## Negative-ion lipidome of the Moresco canine cancer cell line

Moresco is one of a panel of canine tumour cell lines. Cells were cultured in RPMI with fetal bovine serum, and their lipids were extracted with methyl-tert-butyl ether and analysed by reversed-phase LC-MS in negative ion mode. The panel was characterised to look for lipid features that predict susceptibility to ferroptosis, a form of regulated death caused by oxidation of polyunsaturated membrane phospholipids.

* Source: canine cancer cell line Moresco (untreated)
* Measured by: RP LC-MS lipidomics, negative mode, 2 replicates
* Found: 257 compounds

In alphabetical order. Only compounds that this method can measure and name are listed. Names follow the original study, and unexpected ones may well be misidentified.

* Arachidonic acid
* CL 16:0_16:0_18:1_20:4 (tentative)
* CL 16:0_16:1_18:1_18:1
* CL 16:1_16:1_18:1_18:1
* CL 16:1_16:1_18:1_18:2
* CL 16:1_16:1_18:1_22:4 (tentative)
* CL 16:1_18:1_18:1_18:1
* CL 16:1_18:1_18:1_18:2
* CL 16:1_18:1_18:2_18:2
* CL 16:1_18:1_18:2_20:4
* CL 18:1_18:1_18:1_18:1
* CL 18:1_18:1_18:1_18:2
* CL 18:1_18:1_18:2_18:2
* CL 18:1_18:1_18:2_20:4 (tentative)
* CL 18:1_18:2_18:2_18:2
* CL 18:1_18:2_18:2_20:4
* DHA
* Eicosatrienoic acid
* EPA
* FA 18:1
* FA 18:2
* FA 20:2
* LPC 16:0
* LPC 16:1
* LPC 18:0
* LPC 18:1
* LPE 16:0
* LPE 18:0
* LPE 18:1
* LPE 20:2
* LPE 20:4
* LPE 22:4
* LPE 22:5
* LPE P-20:0
* LPG 18:1
* LPG 22:6
* LPI 18:0
* LPI 18:1
* LPI 20:3
* LPI 20:4
* Palmitic acid
* PC 14:0_16:0
* PC 14:0_16:1
* PC 14:1_20:4
* PC 15:0_16:0
* PC 15:1_16:1
* PC 15:1_18:2
* PC 16:0_16:0
* PC 16:0_16:1
* PC 16:0_17:1
* PC 16:0_18:0
* PC 16:0_18:1
* PC 16:0_18:3
* PC 16:0_20:0
* PC 16:0_20:3
* PC 16:0_20:4
* PC 16:0_20:5
* PC 16:0_22:1
* PC 16:0_22:6
* PC 16:0_24:1
* PC 16:1_16:1
* PC 16:1_17:1
* PC 16:1_18:1
* PC 16:1_18:2
* PC 16:1_18:3
* PC 16:1_20:4
* PC 16:1_20:5
* PC 16:1_22:6
* PC 17:0_18:0
* PC 17:1_18:1
* PC 17:1_20:2
* PC 17:1_20:4
* PC 18:0_18:1
* PC 18:0_18:3
* PC 18:0_18:4
* PC 18:0_20:4
* PC 18:0_20:5
* PC 18:0_22:3
* PC 18:0_22:4
* PC 18:0_22:5
* PC 18:0_22:6
* PC 18:0_24:4
* PC 18:1_18:1
* PC 18:1_18:2
* PC 18:1_19:0
* PC 18:1_19:1
* PC 18:1_20:1
* PC 18:1_20:2
* PC 18:1_20:4
* PC 18:1_20:5
* PC 18:1_22:1
* PC 18:1_22:2
* PC 18:1_22:4
* PC 18:1_22:5
* PC 18:1_22:6
* PC 18:1_24:1
* PC 18:1_24:2
* PC 19:0_20:2
* PC 20:1_20:3
* PC 20:3_20:4
* PC 20:4_20:4
* PC 20:4_22:5
* PC 20:4_22:6
* PC O-16:0/14:0
* PC O-16:0/16:0
* PC O-16:0/16:1
* PC O-16:0/20:4
* PC O-16:1/18:1
* PC O-18:0/16:0
* PC O-18:0/20:4
* PC O-18:1/16:0
* PC O-18:1/16:1
* PC O-18:1/20:4
* PC P-16:0/20:4
* PC P-16:1/20:4
* PC P-18:1/20:4
* PE 14:0_16:0
* PE 14:0_16:1
* PE 14:0_20:4
* PE 16:0/16:0
* PE 16:0_16:1
* PE 16:0_17:1
* PE 16:0_18:0
* PE 16:0_18:1
* PE 16:0_18:3
* PE 16:0_20:3
* PE 16:0_20:4
* PE 16:0_20:5
* PE 16:0_22:6
* PE 16:1_18:1
* PE 16:1_18:2
* PE 16:1_20:3
* PE 16:1_20:4
* PE 16:1_22:5
* PE 16:1_22:6
* PE 17:0_18:0
* PE 17:0_20:3
* PE 17:0_20:4
* PE 17:1_18:1
* PE 18:0_18:1
* PE 18:0_18:2
* PE 18:0_20:1
* PE 18:0_20:2
* PE 18:0_20:4
* PE 18:0_20:5
* PE 18:0_22:4
* PE 18:0_22:5
* PE 18:0_22:6
* PE 18:0_24:4
* PE 18:0_24:5 (tentative)
* PE 18:1/18:1
* PE 18:1_18:2
* PE 18:1_19:0
* PE 18:1_20:1
* PE 18:1_20:2
* PE 18:1_20:4
* PE 18:1_20:5
* PE 18:1_22:0
* PE 18:1_22:1
* PE 18:1_22:6
* PE 18:2_24:1
* PE 19:0_20:2
* PE 20:0_20:4
* PE 20:2_22:2
* PE 20:4_22:0
* PE 20:4_24:1
* PE O-16:0/18:1
* PE O-16:0/20:2
* PE O-16:1/16:1
* PE O-16:1/18:1
* PE O-18:0/20:3
* PE O-18:0/22:2
* PE O-18:1/16:0
* PE O-18:1/20:2
* PE O-18:1/22:2
* PE O-18:1/22:4
* PE O-20:1/16:0
* PE P-16:0/20:4
* PE P-16:0/20:5
* PE P-16:0/22:4
* PE P-16:1/20:4
* PE P-18:0/20:4
* PE P-18:0/20:5
* PE P-18:0/22:5
* PE P-18:1/16:1
* PE P-18:1/18:1
* PE P-18:1/18:2
* PE P-18:1/20:2
* PE P-18:1/20:4
* PE P-18:1/20:5
* PE P-18:1/22:2
* PE P-18:1/22:4
* PE P-18:1/22:5
* PE P-18:1/22:6
* PE P-20:1/22:2
* PG 14:0_18:1
* PG 15:0_18:1
* PG 16:0/16:0
* PG 16:0_18:1
* PG 16:0_20:4
* PG 17:0_18:1
* PG 18:1_22:5
* PG 18:2_22:6
* PG 22:6_22:6
* PI 16:0_18:1
* PI 16:0_20:4
* PI 16:0_22:6
* PI 16:0_24:4
* PI 16:1_18:1
* PI 16:1_20:4
* PI 17:0_20:4
* PI 18:0_18:1
* PI 18:0_18:2
* PI 18:0_20:4
* PI 18:0_22:3
* PI 18:0_22:4
* PI 18:0_22:6
* PI 18:1_18:1
* PI 18:1_20:2
* PI 18:1_20:3
* PI 18:1_20:4
* PI 18:1_20:5
* PI 18:1_22:5
* PI 18:1_22:6
* PS 16:0_16:0
* PS 16:0_18:0
* PS 16:0_20:3
* PS 16:1_19:1
* PS 18:0_18:1
* PS 18:0_20:1
* PS 18:0_20:2
* PS 18:0_20:3
* PS 18:0_22:4
* PS 18:0_24:6
* PS 18:1_18:1
* PS 18:1_18:2
* PS 18:1_18:4
* PS 18:1_19:1
* PS 18:1_20:4
* PS 18:1_22:0
* PS 18:1_22:1
* PS 18:2_20:3
* PS 19:1_20:4 (tentative)
* PS 20:1_20:2
* PS 20:3_20:3
* PS 20:3_20:4
* PS 20:3_22:5
* PS 20:3_22:6
* PS 20:4_24:1
* PS O-16:1_20:4
* PS O-18:1_16:1
* PS O-18:1_18:1
* PS O-18:1_20:4
* PS P-18:1_16:1
* PS P-18:1_18:1
* PS P-18:1_20:4
* Stearic acid

Cardiolipin, the signature lipid of the inner mitochondrial membrane, appears as many species, including some tentatively assigned with an arachidonoyl (20:4) chain. Polyunsaturated PE and PC species with 20:4, 22:4, 22:5 and 22:6 chains are detected alongside free arachidonic acid, DHA and EPA.